Pseudomonas putida radA DNA repair protein RadA

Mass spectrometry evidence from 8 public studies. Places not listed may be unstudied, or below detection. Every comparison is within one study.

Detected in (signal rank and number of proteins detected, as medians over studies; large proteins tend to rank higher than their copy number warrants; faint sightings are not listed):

• cultured cells | rank 1200 of 2100 (7 studies, 960 to 1600)

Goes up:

• Pseudomonas putida KT2440 engineered strain 2595; 24 h vs 8 h in deepwell plates: 5.3-fold (n=3)
• Pseudomonas putida KT2440 engineered strain 2595; 48 h vs 8 h in deepwell plates: 6.2-fold (n=3)

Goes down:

• Pseudomonas putida KT2440 CRISPRi strains engineered for isoprenol production; CRISPRi PP_0812+PP_2136 vs control strain: 3.7-fold (n=3)